## NAD(P)H dehydrogenase (quinone) (Os10g0436800), Oryza sativa

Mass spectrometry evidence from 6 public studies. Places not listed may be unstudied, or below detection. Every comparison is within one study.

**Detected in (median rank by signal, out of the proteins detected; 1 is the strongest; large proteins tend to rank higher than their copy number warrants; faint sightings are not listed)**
* leaf | rank 1300 of 7500 (3 studies, 1300 to 1600)
* shoot (Oryza sativa with Rhizoctonia solani) | rank 1100 of 4300 (1 study)
* shoot | rank 1200 of 4300 (1 study)
* seedling | rank 2400 of 4200 (1 study)
* seed | rank 3600 of 6000 (1 study)

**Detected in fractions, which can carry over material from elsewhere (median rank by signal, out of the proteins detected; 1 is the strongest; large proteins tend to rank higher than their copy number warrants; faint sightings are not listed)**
* shoot, extracellular vesicles | rank 190 of 3900 (1 study)
* shoot, extracellular vesicles (Oryza sativa with Rhizoctonia solani) | rank 180 of 3300 (1 study)
* leaf, plasma membrane | rank 160 of 2000 (1 study)
* etiolated seedling, plasma membrane | rank 240 of 1500 (1 study)
* leaf sheath, plasma membrane | rank 320 of 1900 (1 study)

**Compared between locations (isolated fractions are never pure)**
* Oryza sativa | seed vs leaf | 4.6-fold lower (n=3)